Title: Mpi (Mannose-6-phosphate isomerase) in Mus musculus (entries 1 to 165 of 331)

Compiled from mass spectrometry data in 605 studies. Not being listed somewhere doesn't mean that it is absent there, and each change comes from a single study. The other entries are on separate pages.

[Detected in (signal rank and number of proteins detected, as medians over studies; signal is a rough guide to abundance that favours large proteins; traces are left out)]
round spermatids: no. 160 of 6100 (2 studies, 150 to 180)
sperm: no. 160 of 4200 (3 studies, 120 to 340)
quadriceps muscle: no. 250 of 3100 (3 studies, 240 to 710)
testis: no. 350 of 5200 (9 studies, middle half 220 to 710)
rectus femoris muscle: no. 270 of 2700 (1 study)
heart infarct border zone: no. 390 of 2900 (1 study)
right ventricle: no. 530 of 4800 (4 studies, 380 to 1200)
muscle: no. 460 of 3500 (3 studies, 420 to 520)
left ventricle: no. 530 of 4600 (7 studies, 170 to 1300)
left atrium: no. 590 of 5300 (2 studies, 540 to 640)
soleus muscle: no. 490 of 3500 (8 studies, middle half 430 to 630)
skeletal muscle: no. 500 of 3200 (17 studies, middle half 410 to 640)
gastrocnemius muscle: no. 460 of 2700 (7 studies, 250 to 810)
right atrium: no. 680 of 5500 (2 studies, 660 to 690)
heart: no. 550 of 3400 (36 studies, middle half 420 to 810)
cardiomyocytes: no. 430 of 1800 (3 studies, 350 to 570)
heart left ventricle: no. 520 of 2500 (8 studies, middle half 470 to 710)
small intestine: no. 830 of 6000 (2 studies, 690 to 970)
extensor digitorum longus muscle: no. 630 of 3400 (2 studies, 450 to 800)
olfactory bulb: no. 730 of 3600 (3 studies, 580 to 1700)
large intestine: no. 1100 of 7300 (1 study)
diaphragm: no. 1100 of 6100 (1 study)
frontal cortex: no. 880 of 4200 (3 studies, 520 to 1700)
sciatic nerve: no. 1000 of 5500 (6 studies, 560 to 1600)
tibialis anterior muscle: no. 610 of 2000 (3 studies, 400 to 620)
striatum: no. 1100 of 5700 (7 studies, 540 to 2400)
cortex: no. 960 of 4200 (3 studies, 810 to 1100)
nucleus accumbens: no. 880 of 3400 (2 studies, 780 to 990)
Paneth cells: no. 1000 of 4600 (1 study)
embryo head: no. 1300 of 7400 (1 study)
Paneth cells (Mus musculus with Salmonella enterica): no. 1000 of 4600 (1 study)
lens fiber cells: no. 750 of 2300 (1 study)
pluripotent stem cells: no. 1300 of 7000 (1 study)
triceps brachii muscle: no. 710 of 2000 (1 study)
dentate gyrus: no. 1100 of 4700 (1 study)
corpus callosum: no. 1200 of 5100 (2 studies, 920 to 1400)
lacrimal gland: no. 640 of 1500 (1 study)
oocytes and preimplantation embryos: no. 880 of 2600 (1 study)
pancreas: no. 1500 of 7000 (3 studies, 1000 to 1600)
nucleus pulposus: no. 1200 of 4300 (1 study)
neocortex: no. 1300 of 5100 (1 study)
microglia: no. 1400 of 6000 (9 studies, middle half 860 to 1700)
blood plasma: no. 890 of 2400 (1 study)
cortical GFP-negative cells: no. 1100 of 3900 (2 studies, 1100 to 1200)
caudate putamen: no. 700 of 1500 (1 study)
distal colon: no. 1400 of 6000 (1 study)
thalamus: no. 1300 of 5200 (2 studies, 740 to 1900)
intestine: no. 1600 of 7600 (3 studies, 850 to 5000)
retina: no. 1300 of 4500 (11 studies, middle half 1100 to 1500)
neural retina: no. 1500 of 6200 (2 studies, 900 to 2100)
urine: no. 860 of 2000 (1 study)
muscle-tendon junction: no. 1100 of 3400 (1 study)
cecum: no. 1300 of 4200 (1 study)
proximal colon: no. 1500 of 5900 (1 study)
hippocampus: no. 1300 of 4300 (41 studies, middle half 1000 to 1600)
medial forebrain bundle: no. 760 of 1500 (1 study)
brain: no. 1400 of 5000 (42 studies, middle half 1200 to 2000)
cerebral cortex: no. 1400 of 5000 (13 studies, middle half 1200 to 1700)
dorsal root ganglion: no. 1800 of 7900 (3 studies, 1600 to 2300)
brainstem: no. 1400 of 5000 (2 studies, 1300 to 1600)
cone photoreceptors: no. 690 of 1100 (1 study)
colon: no. 1200 of 3200 (11 studies, middle half 950 to 1600)
iKras PDAC cells: no. 1500 of 5100 (1 study)
glomeruli: no. 2100 of 9700 (1 study)
thoracic aorta: no. 1900 of 7900 (1 study)
ileum: no. 1600 of 6100 (1 study)
hypothalamus: no. 1300 of 3900 (9 studies, middle half 1200 to 1500)
ventral mesencephalon: no. 810 of 1500 (1 study)
peripheral nerve: no. 1200 of 2900 (1 study)
primary myoblasts: no. 1600 of 6000 (1 study)
kidney: no. 1600 of 5200 (23 studies, middle half 1300 to 2000)
midbrain: no. 1500 of 5100 (1 study)
IMG microglial cells: no. 1900 of 7700 (2 studies)
cardiac outflow tract: no. 1700 of 6200 (1 study)
prostate: no. 1200 of 3100 (2 studies)
pericytes: no. 1600 of 5000 (1 study)
submandibular gland: no. 1400 of 3900 (1 study)
jejunum: no. 1600 of 5400 (3 studies, 780 to 2200)
stomach: no. 2000 of 7700 (3 studies, 1600 to 3300)
BV-2 cells: no. 2100 of 8100 (1 study)
CGR8 cells: no. 1800 of 6000 (1 study)
gonadal adipose tissue: no. 1900 of 6400 (1 study)
cerebellum: no. 1400 of 3600 (11 studies, middle half 1200 to 1700)
embryonic cerebral cortex: no. 1800 of 6200 (2 studies, 1500 to 2100)
spinal cord: no. 1400 of 3300 (5 studies, 1200 to 1500)
astrocytes: no. 2000 of 6800 (2 studies, 1200 to 2800)
lung neutrophils: no. 1600 of 4200 (1 study)
flexor digitorum brevis muscle: no. 990 of 1700 (1 study)
gastruloids: no. 1700 of 5000 (1 study)
hepatoma cells: no. 2300 of 8600 (1 study)
tendon: no. 1500 of 3600 (1 study)
ventral tegmental area: no. 1400 of 3200 (1 study)
cancer-associated fibroblasts: no. 1800 of 5500 (1 study)
thymus: no. 2300 of 7800 (3 studies, 2000 to 2300)
mixed forebrain culture: no. 1500 of 3300 (1 study)
adipose tissue: no. 2100 of 6500 (1 study)
lung: no. 2100 of 6500 (12 studies, middle half 1800 to 2500)
dentate gyrus granule cell layer: no. 1600 of 3700 (1 study)
cultured microglia: no. 2200 of 7000 (1 study)
neuroblastoma tumor: no. 2400 of 8200 (2 studies, 1300 to 3500)
1-cell embryo: no. 1300 of 2500 (1 study)
subcutaneous white adipose tissue: no. 2100 of 6100 (3 studies, 1800 to 2500)
4-cell embryo: no. 1200 of 2000 (1 study)
2-cell embryo: no. 1300 of 2200 (1 study)
spinal cord neural stem cells: no. 2000 of 5400 (1 study)
intestinal epithelial cells: no. 2400 of 7300 (1 study)
calvarial osteoblasts: no. 1900 of 4800 (1 study)
liver endothelial cells: no. 1800 of 4100 (1 study)
spermatogonia: no. 2200 of 5900 (2 studies, 1900 to 2400)
cerebrospinal fluid: no. 1300 of 2000 (2 studies, 1200 to 1300)
small intestine epithelium: no. 1800 of 4200 (2 studies, 1800 to 1900)
hippocampal neurons: no. 2400 of 7300 (2 studies, 1800 to 3000)
prefrontal cortex: no. 2000 of 5100 (3 studies, 1300 to 3000)
pancreatic islets: no. 2400 of 7200 (4 studies, 750 to 2800)
ovary: no. 2400 of 6900 (2 studies, 1900 to 2900)
full-grown oocytes: no. 1800 of 3800 (2 studies, 1500 to 2100)
brain endothelial cells: no. 2200 of 5500 (3 studies, 1900 to 2300)
bone marrow: no. 2500 of 7600 (2 studies, 1600 to 3500)
spleen: no. 2500 of 7000 (10 studies, middle half 2100 to 2800)
paw skin: no. 2400 of 6900 (2 studies, 2300 to 2600)
forebrain excitatory neurons: no. 2000 of 4700 (1 study)
NCU10K cells: no. 1800 of 3600 (1 study)
bone marrow neutrophils: no. 1900 of 4200 (1 study)
B16 cells: no. 2200 of 5600 (1 study)
cortical cultures: no. 2000 of 4200 (1 study)
motor cortex: no. 1400 of 2100 (1 study)
AML12 cells: no. 1900 of 4100 (3 studies, 1800 to 2300)
cortical neurons: no. 2200 of 5500 (7 studies, 1300 to 3200)
cortical astrocytes: no. 2500 of 6500 (1 study)
Ba/F3 cells: no. 2100 of 4900 (3 studies, 2000 to 2700)
C2C12 myotubes: no. 1800 of 3600 (3 studies, 1000 to 3600)
brown adipose tissue: no. 2200 of 5300 (7 studies, 1900 to 3600)
neural stem cells: no. 1900 of 4000 (3 studies, 1400 to 2400)
primary neurons: no. 2900 of 9200 (1 study)
somites: no. 2700 of 7500 (1 study)
cortico-hippocampal neurons: no. 1900 of 3800 (1 study)
podocytes: no. 2300 of 5500 (2 studies, 2100 to 2400)
cortical neurons (Mus musculus with West Nile virus): no. 2100 of 4800 (1 study)
anterior presomitic mesoderm: no. 2700 of 7500 (1 study)
lens: no. 1700 of 3100 (2 studies, 1600 to 1800)
spermatocytes: no. 2600 of 7000 (1 study)
muscle stem cells: no. 2400 of 5900 (2 studies, 1700 to 3000)
medial prefrontal cortex: no. 1500 of 2400 (1 study)
hippocampal CA pyramidal cell layer: no. 1900 of 3800 (1 study)
cortical cultures (Mus musculus with Human alphaherpesvirus 1): no. 2000 of 4100 (1 study)
embryonic stem cells: no. 2300 of 5200 (21 studies, middle half 1700 to 2700)
immortalized macrophages: no. 2200 of 4900 (1 study)
head: no. 2400 of 5800 (1 study)
blood progenitor cells: no. 2900 of 8300 (1 study)
colon epithelial cells: no. 2400 of 5800 (4 studies, 1900 to 3200)
Hoxb8-derived macrophages: no. 2300 of 5100 (2 studies, 2100 to 2500)
spinal cord macrophages: no. 2900 of 8400 (1 study)
liver: no. 2300 of 5200 (66 studies, middle half 1800 to 2800)
posterior presomitic mesoderm: no. 2800 of 7400 (1 study)
kidney tubules: no. 2500 of 6100 (2 studies, 2400 to 2600)
embryo: no. 2400 of 5400 (2 studies, 2200 to 2600)
retinal progenitor cells: no. 2200 of 4700 (1 study)
E0771 cells: no. 2500 of 6000 (1 study)
granulosa cells: no. 1900 of 3200 (1 study)
reticulocytes: no. 1600 of 2500 (1 study)
muscle satellite cells: no. 1700 of 2700 (1 study)
lung adenocarcinoma cells: no. 2400 of 5500 (1 study)
epididymal white adipose tissue: no. 2400 of 5500 (4 studies, 1400 to 2600)
glomerulus: no. 2600 of 6100 (3 studies, 2500 to 2900)
embryonic fibroblasts: no. 2500 of 5700 (20 studies, middle half 2100 to 3300)